# Mus musculus Itpr3 (Inositol 1,4,5-trisphosphate-gated calcium channel ITPR3) [P70227]

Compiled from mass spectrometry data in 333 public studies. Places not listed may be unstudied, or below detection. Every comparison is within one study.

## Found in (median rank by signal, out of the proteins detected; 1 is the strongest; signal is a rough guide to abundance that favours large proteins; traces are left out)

colon epithelium (Mus musculus with Citrobacter rodentium); rank 85 of 6300 (1 study)
KP-1 cells; rank 100 of 3600 (1 study)
MH22a cells; rank 150 of 6300 (1 study)
gastric epithelial cells; rank 160 of 4400 (1 study)
spleen B cells; rank 340 of 5900 (2 studies, 330 to 350)
B cells; rank 340 of 6000 (3 studies, 220 to 380)
Th17 cells; rank 360 of 6000 (1 study)
glomeruli; rank 470 of 9700 (1 study)
LLC cells; rank 370 of 5500 (1 study)
glomerular endothelial cells; rank 340 of 4000 (1 study)
ML-1 cells; rank 480 of 7000 (1 study)
lung fibroblasts; rank 500 of 7100 (1 study)
colon epithelial cells; rank 420 of 4700 (5 studies, 110 to 810)
forebrain; rank 530 of 7600 (1 study)
naive CD4+ T cells; rank 400 of 3800 (3 studies, 380 to 2100)
hepatoma cells; rank 630 of 8600 (1 study)
peritoneal mast cells; rank 460 of 4700 (1 study)
KPK cells; rank 460 of 3700 (1 study)
activated CD4+ T cells; rank 610 of 4600 (2 studies, 450 to 770)
nucleus pulposus; rank 620 of 4300 (1 study)
soleus muscle; rank 680 of 5000 (3 studies, 640 to 2800)
fibroblasts; rank 780 of 6400 (2 studies, 290 to 1300)
blood basophils; rank 620 of 3700 (1 study)
distal colon; rank 860 of 6000 (1 study)
E0771 cells; rank 880 of 6000 (1 study)
ileum; rank 960 of 6100 (1 study)
proximal colon; rank 980 of 5900 (1 study)
activated B cells; rank 1100 of 7800 (2 studies, 770 to 1500)
skin; rank 940 of 5400 (2 studies, 910 to 970)
cortical GFP-negative cells; rank 810 of 3900 (2 studies, 690 to 920)
intestinal epithelial cells; rank 1100 of 7300 (1 study)
intestinal crypt (Paneth cell-enriched); rank 420 of 1000 (1 study)
N9 microglia; rank 1100 of 6300 (1 study)
heart infarct border zone; rank 720 of 2900 (1 study)
Th2 cells; rank 1200 of 7200 (2 studies, 1000 to 1300)
cerebral microvessels; rank 710 of 2300 (1 study)
NIH-3T3 cells; rank 1100 of 5300 (6 studies, 440 to 2900)
LM3 cells; rank 1100 of 5800 (1 study)
ear dermis; rank 670 of 2000 (1 study)
bone marrow pro/pre-B cells; rank 990 of 4200 (1 study)
skin fibroblasts; rank 1100 of 5400 (1 study)
kidney glomerulus; rank 1500 of 8800 (1 study)
alveolar type 2 cells; rank 980 of 3700 (1 study)
sciatic nerve; rank 1300 of 6400 (5 studies, 110 to 1500)
naive CD8+ T cells; rank 1100 of 4700 (2 studies, 1000 to 1300)
intestinal villus; rank 540 of 1000 (1 study)
submandibular gland; rank 1000 of 3900 (1 study)
marginal zone B cells; rank 1200 of 4900 (1 study)
splenic marginal zone B cells; rank 1200 of 4900 (1 study)
cardiac endothelial cells; rank 800 of 2100 (1 study)
stomach; rank 1600 of 7700 (3 studies, 1200 to 1900)
small intestine epithelium; rank 1200 of 4200 (2 studies, 1100 to 1200)
colon (Mus musculus with Citrobacter rodentium); rank 1300 of 4700 (1 study)
dorsal root ganglion; rank 1600 of 7900 (3 studies, 61 to 1800)
peritoneal exudate cells; rank 1300 of 4700 (1 study)
bEnd.3 cells; rank 1400 of 5300 (2 studies, 490 to 2300)
back skin dermis; rank 820 of 1900 (1 study)
brain endothelial cells; rank 1200 of 3700 (6 studies, 400 to 1800)
podocytes; rank 1400 of 5500 (2 studies, 130 to 2700)
sublingual gland; rank 1200 of 3900 (1 study)
lacrimal gland; rank 750 of 1500 (1 study)
Purkinje cells; rank 1000 of 2600 (1 study)
NCU10K cells; rank 1200 of 3600 (1 study)
blood myeloid cells; rank 1600 of 6000 (1 study)
pancreatic islets; rank 1700 of 7200 (4 studies, 1700 to 3300)
AML12 cells; rank 1300 of 4100 (3 studies, 730 to 2100)
spermatogonia; rank 1800 of 7300 (1 study)
intestine; rank 1800 of 7600 (3 studies, 760 to 2600)
middle cerebral artery; rank 730 of 1100 (1 study)
spinal cord macrophages; rank 2100 of 8400 (1 study)
left ventricle; rank 1600 of 5000 (2 studies, 1100 to 2100)
paw skin; rank 2000 of 6900 (2 studies, 1800 to 2100)
cytotoxic T cells; rank 1900 of 6600 (5 studies, 1400 to 2400)
liver endothelial cells; rank 1500 of 4100 (1 study)
T cells; rank 2000 of 6800 (2 studies, 980 to 3000)
sperm; rank 1700 of 4600 (2 studies, 870 to 2500)
aorta; rank 1700 of 4800 (1 study)
liver sinusoidal endothelial cells; rank 2000 of 6500 (1 study)
AML cells; rank 1900 of 5600 (1 study)
muscle; rank 1500 of 3500 (1 study)
cortical astrocytes; rank 2100 of 6500 (1 study)
GT1-7 cells; rank 1700 of 4200 (1 study)
Y1 cells; rank 1500 of 3400 (1 study)
Hepa 1-6 cells; rank 2300 of 7800 (1 study)
C2C12 cells; rank 2000 of 6100 (2 studies, 1400 to 2700)
CD8+ T cells; rank 2100 of 6700 (9 studies, middle half 1900 to 3800)
intestinal organoids; rank 1900 of 5300 (2 studies, 660 to 3200)
lung tumor-derived cells; rank 1100 of 1800 (1 study)
CD4+ T cells; rank 2200 of 7100 (6 studies, 320 to 4000)
jejunum; rank 2000 of 5400 (3 studies, 280 to 2800)
hippocampal CA pyramidal cell layer; rank 1600 of 3800 (1 study)
lung adenocarcinoma cells; rank 2000 of 5500 (1 study)
bone marrow inflammatory monocytes; rank 2200 of 6700 (1 study)
reprogrammed hepatocytes; rank 1700 of 3800 (1 study)
tendon; rank 1500 of 3000 (2 studies, 550 to 2500)
pericytes; rank 2000 of 5000 (1 study)
natural killer cells; rank 2000 of 4600 (2 studies, 1400 to 2500)
lung; rank 2300 of 6300 (13 studies, middle half 1600 to 2900)
Hoxb8-derived neutrophils; rank 1900 of 3900 (1 study)
pancreatic cancer cells; rank 2500 of 7100 (1 study)
liver; rank 2300 of 6100 (18 studies, middle half 2000 to 2900)
pre-B cells; rank 1700 of 3100 (1 study)
embryonic fibroblasts; rank 2200 of 5300 (24 studies, middle half 1600 to 2700)
bone marrow-derived macrophages; rank 2400 of 6300 (5 studies, 850 to 4400)
hepatocytes; rank 2300 of 5500 (2 studies, 1200 to 3300)
3T3-L1 adipocytes; rank 1700 of 3000 (1 study)
Paneth cells; rank 2100 of 4600 (1 study)
small intestine; rank 2400 of 6000 (2 studies, 1900 to 2900)
lymph node T cells; rank 2600 of 7000 (1 study)
cecum; rank 2000 of 4200 (1 study)
MPC3 cells; rank 1600 of 2500 (1 study)
brown adipose tissue; rank 2700 of 7000 (2 studies, 2300 to 3100)
MIN6 cells; rank 2900 of 8300 (1 study)
subcutaneous adipose tissue; rank 3000 of 8700 (1 study)
visceral adipose tissue; rank 3000 of 8700 (1 study)
RAW264.7 cells; rank 2300 of 5300 (3 studies, 1600 to 3400)
back skin; rank 2000 of 3600 (1 study)
spleen; rank 2600 of 6600 (11 studies, middle half 1500 to 3100)
intestinal crypts; rank 2000 of 3800 (2 studies, 1300 to 2700)
Paneth cells (Mus musculus with Salmonella enterica); rank 2200 of 4600 (1 study)
large intestine; rank 2800 of 7300 (1 study)
colon; rank 2200 of 4400 (8 studies, middle half 1600 to 2300)
Hoxb8 progenitor cells; rank 2300 of 4800 (1 study)
kidney; rank 2900 of 7100 (8 studies, middle half 2700 to 4300)
MutuDC cells; rank 2700 of 6400 (1 study)
thoracic aorta; rank 3000 of 7900 (1 study)
Ba/F3 cells; rank 2500 of 5300 (2 studies, 1700 to 3200)
primary myoblasts; rank 2500 of 5000 (2 studies, 1800 to 3200)
pancreas; rank 2900 of 7000 (3 studies, 1100 to 3400)
forepaw; rank 2000 of 3500 (1 study)
γδT17 cells; rank 2800 of 6100 (1 study)
J774A.1 cells; rank 2700 of 5900 (1 study)
induced regulatory T cells; rank 2200 of 3800 (1 study)
calvarial osteoblasts; rank 2500 of 4800 (1 study)
tenocytes; rank 2800 of 6200 (1 study)
lymph node fibroblastic reticular cells; rank 1900 of 2800 (1 study)
glomerulus; rank 2600 of 5100 (4 studies, 1600 to 3400)
circle of Willis; rank 2300 of 4000 (1 study)
iKras PDAC cells; rank 2600 of 5100 (1 study)
heart; rank 2900 of 6200 (4 studies, 1300 to 4000)
thymus; rank 3300 of 7900 (2 studies, 3100 to 3400)
brain; rank 2900 of 6000 (9 studies, middle half 2200 to 3200)
small cell lung cancer cells; rank 2800 of 5700 (1 study)
testis; rank 3300 of 7800 (2 studies, 1700 to 5000)
spermatocytes; rank 3200 of 7000 (1 study)
cerebellum; rank 3100 of 6600 (3 studies, 2200 to 3900)
striatum; rank 3500 of 8300 (2 studies, 1000 to 6000)
MEF cells; rank 2800 of 5100 (1 study)
fetal liver HSPCs; rank 2400 of 3800 (1 study)
skeletal muscle; rank 3100 of 6500 (3 studies, 710 to 4200)
CLU177 cells; rank 2500 of 4100 (1 study)
microglia; rank 3300 of 7000 (5 studies, 1700 to 4600)
lineage-negative bone marrow cells; rank 2500 of 4000 (1 study)
embryonic stem cells; rank 3000 of 5900 (14 studies, middle half 2100 to 3500)
IMG microglial cells; rank 3500 of 7700 (2 studies, 2500 to 4600)
pancreatic epithelial cells; rank 3000 of 5400 (1 study)
pancreatic cancer organoids; rank 2900 of 5100 (1 study)
embryo; rank 3100 of 5700 (1 study)
kidney medullary cells; rank 2700 of 4200 (1 study)
NSC-34 cells; rank 3300 of 6300 (1 study)
mIMCD-3 cells; rank 2900 of 4700 (1 study)
T-cell blasts; rank 2700 of 4100 (1 study)
Pfa1 cells; rank 2700 of 4100 (1 study)
blood progenitor cells; rank 3900 of 8300 (1 study)
mast cells; rank 3500 of 6600 (1 study)
splenic red pulp macrophages; rank 3600 of 6400 (1 study)
activated splenocytes; rank 3200 of 5000 (1 study)
BMA3.1A7 cells; rank 3500 of 5500 (1 study)
hippocampus; rank 3700 of 6000 (2 studies, 3000 to 4500)
peritoneal macrophages; rank 4000 of 6800 (1 study)
lung tumor; rank 3700 of 5500 (1 study)
hematopoietic progenitor cells; rank 4000 of 6600 (1 study)
epididymal white adipose tissue; rank 3800 of 5900 (2 studies, 2900 to 4800)
preosteoclasts; rank 3800 of 5600 (1 study)
diaphragm; rank 4000 of 6100 (1 study)
pluripotent stem cells; rank 4400 of 7000 (1 study)
forearm bone; rank 4200 of 6400 (1 study)
femur; rank 4200 of 6200 (1 study)
BV-2 cells; rank 4800 of 7100 (2 studies, 4000 to 5500)
ovary; rank 5200 of 7900 (1 study)

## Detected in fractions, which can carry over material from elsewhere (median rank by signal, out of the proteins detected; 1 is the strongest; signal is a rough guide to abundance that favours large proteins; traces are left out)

tail tendon, soluble fraction; rank 85 of 2600 (1 study)
intestine, integral membranes; rank 80 of 1900 (1 study)
striatum, synaptic membranes; rank 290 of 3000 (1 study)
lung, extracellular vesicles; rank 330 of 2600 (1 study)
placenta, extracellular vesicles; rank 240 of 1200 (1 study)
cerebellum, synaptic membranes; rank 380 of 3000 (1 study)
prefrontal cortex, synaptic membranes; rank 390 of 3100 (1 study)
spleen, integral membranes; rank 380 of 2200 (1 study)
embryonic fibroblasts, membranes; rank 500 of 3700 (1 study)
C2C12 cells, nucleus; rank 650 of 5800 (1 study)
J774 macrophages, light membranes; rank 520 of 3100 (1 study)
pancreas, soluble fraction; rank 700 of 4000 (1 study)
bone marrow, membranes; rank 1100 of 8900 (1 study)
striatum, synaptosomes; rank 1000 of 7800 (1 study)
small intestinal epithelial cells, membranes; rank 1100 of 6400 (1 study)
intestinal organoids, mitochondria; rank 750 of 2700 (1 study)
retina, membranes; rank 1000 of 4200 (1 study)
pluripotent stem cells, chromatin; rank 1400 of 5600 (1 study)
mesothelial cells, membranes; rank 1600 of 6000 (1 study)
C2C12 cells, cytoplasm; rank 1800 of 6900 (1 study)
brain microvessels, microvascular fragments; rank 2300 of 9100 (1 study)

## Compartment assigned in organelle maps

endoplasmic reticulum and golgi apparatus; E14TG2a cells

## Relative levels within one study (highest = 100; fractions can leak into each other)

podocytes 100, glomerular endothelial cells 37, mesangial cells 1
spleen 100, kidney 6, thymus 2, lung 2
stomach 100, large intestine 54, lung 48, small intestine 45, down to brain 11
sciatic nerve 100, dorsal root ganglion 71, paw skin 55, dorsal spinal cord 4
cerebellum 100, olfactory bulb 83, frontal cortex 53, hippocampus 51, down to septum 47
fractions of 4T1 cells: 2800 g pellet 100, blebbisomes 92, large extracellular vesicles 48, motile vesicles 15, down to small extracellular vesicles 9

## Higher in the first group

splenic CD23+ B cells from mice, purified and stimulated in vitro; TLR9 ligand added vs none, in wild-type B cells stimulated with anti-IgM and anti-CD40: 1.7× (n=4)
splenic CD23+ B cells from mice, purified and stimulated in vitro; TLR9 ligand added vs none, in Rock1 knockout B cells stimulated with anti-IgM and anti-CD40: 1.8× (n=4)
sorted CD45-intermediate B220-intermediate IgM-negative pro- and pre-B cell precursors from bone marrow of mice; leukemia with heterozygous mutant IL7R vs control pro/pre-B cells: 1.5× (n=3)
isolated colonic epithelial cells of mice; epithelial Dhps deletion vs floxed control, both infected with Citrobacter rodentium: 1.6× (n=3)
mouse embryonic fibroblasts and early iPSC colonies during reprogramming with Yamanaka factors; CYLD-deficient vs wild-type, day 3 of reprogramming: 1.6× (n=3)
mouse E14 embryonic stem cells cultured without feeders; hypoxia (2% O2, 7 days) vs normoxia (20% O2): 1.9× (n=2)
mouse EPP2 pancreatic cancer cells with doxycycline-induced Cas9; Elp3 knockout vs control, both with 50 nM rapamycin: 1.5× (n=5)
extracted fraction of kidneys from mice; Pkd1nl/nl vs wild type: 5.7× (n=4)
livers of adult female mice after 24 h fasting; hepatocyte Tsc1 knockout with RagA GTP vs wild type: 1.5× (n=4)
cultured primary mouse mast cells; IL-4 and IL-33 vs untreated: 1.8× (n=4)
cultured primary mouse mast cells; IgE, IL-4 and IL-33 vs untreated: 1.9× (n=4)
spleen of C57BL/6J mice; 4 weeks vs 1 week of age: 2.5× (n=10)
testis of six-week-old male C57 mice; NHWD870 (4 mg/kg, 3 weeks) vs untreated: 1.5× (n=3)

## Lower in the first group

secreted proteins in concentrated culture supernatant of mouse 9091 pancreatic cancer cells; trametinib plus nintedanib (3 days) vs untreated: quantified only in 9091 control (n=3)
primary B cells from mouse lymph nodes, activated in culture; LPS + IL-4 stimulation vs naive: 3× (n=3)
primary B cells from mouse lymph nodes; activated vs naive: 5.3× (n=3)
CD19+ B cells sorted from lymph nodes of adult C57BL/6 mice; LPS and IL-4 (24 h) vs naive: 2.4× (n=3)
B cells purified from lymph nodes of adult C57BL/6 mice; anti-CD40 (40 h) vs naive: 1.9× (n=3)
B cells purified from lymph nodes of adult C57BL/6 mice; anti-CD40 + IL-4 (40 h) vs naive: 3.3× (n=3)
B cells purified from lymph nodes of adult C57BL/6 mice; anti-IgM (40 h) vs naive: 5.5× (n=3)
B cells purified from lymph nodes of adult C57BL/6 mice; anti-IgM + anti-CD40 (40 h) vs naive: 6.9× (n=3); this study has 2 more such comparisons
mouse C3H10T1/2 cells; Acly shRNA knockdown vs control: 1.6× (n=3)
primary CD4+ T cells from mice transduced with an empty vector; CD3/CD28 activation for 48 h vs non-stimulated, empty vector: 1.6× (n=4)
CD8+ T cells from wild-type mice; CD3/CD28 stimulation for 48 h vs not stimulated, Foxk1 knockout: 3.6× (n=4)
mouse embryonic stem cells (E14TG2a) differentiated towards epiblast-like cells; 48 h of epiblast-like cell induction vs untreated: 4.1× (n=4)
mouse embryonic stem cells (E14TG2a) differentiated towards epiblast-like cells; 72 h of epiblast-like cell induction vs untreated: 4.5× (n=4)
mouse E14Tg2a embryonic stem cells; serum/LIF steady state vs 2iL ground state: 1.9× (n=3)
mouse E14Tg2a embryonic stem cells; 2iL to serum/LIF for 1 day vs 2iL: 1.7× (n=3)
female 1.8 XX mouse embryonic stem cells; XO vs XX wild type: 1.8× (n=6)
mouse embryonic stem cell-derived gastruloids; 72 h vs 0 h: 1.6× (n=3)
mouse embryonic stem cell-derived gastruloids; 96 h vs 0 h: 1.7× (n=3)
mouse embryonic stem cell-derived gastruloids; 120 h vs 0 h: 1.5× (n=3)
heart of young mice; cardiac-specific Cox10 knockout vs wild type: 1.4× (n=5)
immortalized mouse macrophages with CRISPR MARCKS knockout; LPS (24 h) vs untreated, in MARCKS knockout cells: 4.3× (n=3)
liver of adult male CD2F1 mice; C26 tumour-bearing cachexia vs PBS control, both vehicle-treated: 1.7× (n=4)
cultured primary mouse mast cells; IgE and IL-4 vs untreated: 1.6× (n=4)
CD11b-positive microglia isolated from cerebrum of mice; APP NL-G-F knock-in vs wild type, 12 months old: 1.8× (n=3)
oocyte-like cells (mini-oocytes) induced in culture from mouse embryonic stem cells vs fully grown oocytes collected from ovaries of mice; 4F mini-oocytes (day 21) vs in vivo fully grown oocytes: quantified only in In vivo oocytes (n=3)
MutuDC dendritic cell line from mouse; CpG vs mock: 2.1× (n=3)
naive CD4+ T cells purified from spleens of mice; 24 h activation with anti-CD3/CD28 vs resting, young mice: 2.5× (n=3)
mouse NIH-3T3 fibroblasts; valinomycin vs vehicle: 4.7× (n=3)
sciatic nerve of C57BL/6J mice; 14-week-old vs 4-week-old females: 1.6× (n=3)
small intestinal crypts of young mice; dietary restriction vs ad libitum feeding: 1.6× (n=4)
superior mesenteric artery of 14-week-old mice; smooth muscle-specific LRP1 knockout vs wild type: 1.9× (n=4)

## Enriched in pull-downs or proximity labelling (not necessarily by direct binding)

primary hippocampal neurons from wild-type neonatal mice cultured to DIV12, biotinylated by antibody-guided proximity labeling; anti-IgLON5 antibody-induced IgLON5 cluster proximity labeling vs control IgG labeling: quantified only in anti-IgLON5 (n=4)
streptavidin pull-downs from mouse MuTuDC dendritic cells expressing TurboID-IRAP; biotin added vs no biotin, after yeast cell uptake: quantified only in with biotin (n=4)

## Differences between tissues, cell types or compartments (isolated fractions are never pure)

extracellular vesicles from mouse 4T1 breast cancer cells; MoVes vs small EVs: 1.8× higher (n=3)
extracellular vesicles from mouse 4T1 breast cancer cells; MoVes vs large EVs: 3.8× lower (n=3)
Mus musculus; brain capillary fraction vs whole brain lysate: 1.6× higher (n=4)
Mus musculus; isolated brain endothelial cells vs full brain tissue: 22× higher (n=4)
Mus musculus synaptic membranes; cerebellum vs hippocampus, males: 2.4× higher (n=4)
Mus musculus; cerebellum vs frontal cortex: 1.9× higher (n=8)
Mus musculus; GFP-positive interneurons vs GFP-negative cells, both sham: 1.7× lower (n=6)
Mus musculus; cTECs vs mTECs: 1.7× lower (n=3)
Mus musculus; dorsal spinal cord vs dorsal root ganglia: 18× lower (n=6)
laser-capture microdissected regions of mouse small intestine; crypt region (Paneth cell-enriched) vs smooth muscle: quantified only in crypts Paneth (n=3)
Mus musculus; kidney vs brain: 1.4× higher (n=2)
Mus musculus nuclear extract; lung vs liver, ZT7: 7.6× higher (n=3)
Mus musculus; mesangial cells vs endothelial cells: 39× lower (n=5)
Mus musculus; sorted mast cells vs total peritoneal exudate cells: 3.6× higher (n=6)
Mus musculus; podocytes vs endothelial cells: 2.7× higher (n=5)
Mus musculus; epithelial cell-enriched fraction vs whole jejunum tissue: 3.6× lower (n=9)
Mus musculus; thymus vs spleen: 45× lower (n=3)

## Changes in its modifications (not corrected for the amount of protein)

S1813 phosphorylation (P70227): ULK1/ULK2 double knockout mouse embryonic fibroblasts; human ULK1 re-expression vs vector control, both starved in HBSS: 4.4× higher (n=5)
S1832 phosphorylation (P70227): mouse Ba/F3 cells expressing FLT3-ITD with the insertion in the juxtamembrane domain; quizartinib (1.5 h) vs untreated: 2.6× higher (n=4)
S1832 phosphorylation (P70227): quiescent primary lung fibroblasts from mice, grown to confluence in culture; 32 °C vs 37 °C, both in 350 mOsm/l medium: 1.3× lower (n=2)
S1832 phosphorylation (P70227): mouse NIH3T3 cell clones stably expressing human Erk1; BVD-523 vs no inhibitor, Erk1 R84S, day 3: 2.8× lower (n=3)
S1832 phosphorylation (P70227): mouse NMuMG mammary epithelial cells stably expressing the indicated construct; Fgfr2 lacking exon 18 overexpression vs GFP: 1.6× higher (n=4)
S2669 phosphorylation (P70227): 3T3-L1 adipocytes differentiated in culture from fibroblasts; insulin stimulation vs no insulin, both untreated: 2.2× lower (n=4)
S2669 phosphorylation (P70227): ULK1/ULK2 double knockout mouse embryonic fibroblasts; HBSS starvation (1 h) vs fed DMEM, in ULK1-re-expressing cells: 1.6× higher (n=5)
S2669 phosphorylation (P70227): mouse NMuMG mammary epithelial cells stably expressing the indicated construct; Fgfr2 lacking exon 18 fused to Bicc1 vs full-length Fgfr2 fused to Bicc1: 1.6× higher (n=3)
S822 phosphorylation (P70227): ULK1/ULK2 double knockout mouse embryonic fibroblasts; human ULK1 re-expression vs vector control, both starved in HBSS: 13× higher (n=5)
S934 phosphorylation (P70227): 3T3-L1 adipocytes differentiated in culture from fibroblasts; insulin stimulation vs no insulin, both untreated: 2.4× lower (n=4)
S934 phosphorylation (P70227): ULK1/ULK2 double knockout mouse embryonic fibroblasts; human ULK1 re-expression vs vector control, both starved in HBSS: 1.8× lower (n=5)
S934 phosphorylation (P70227): mouse embryonic stem cells (E14TG2a) differentiated towards epiblast-like cells; 30 min of epiblast-like cell induction vs untreated: 7.2× lower (n=4)
S934 phosphorylation (P70227): mouse embryonic stem cells (E14TG2a) differentiated towards epiblast-like cells; 1 h of epiblast-like cell induction vs untreated: 7.4× lower (n=4)
S934 phosphorylation (P70227): mouse embryonic stem cells grown in SILAC medium; etoposide (0.5 µM, 4 h) vs untreated: 1.8× higher (n=2)
S934 phosphorylation (P70227): mouse NIH3T3 cell clones stably expressing human Erk1; BVD-523 vs no inhibitor, wild-type Erk1, day 3: 2.6× lower (n=3)
S934 phosphorylation (P70227): mouse NIH3T3 cell clones stably expressing human Erk1; BVD-523 vs no inhibitor, Erk1 R84S, day 3: 3.8× lower (n=3)
S954 phosphorylation (P70227): ULK1/ULK2 double knockout mouse embryonic fibroblasts; human ULK1 re-expression vs vector control, both starved in HBSS: 7.1× higher (n=5)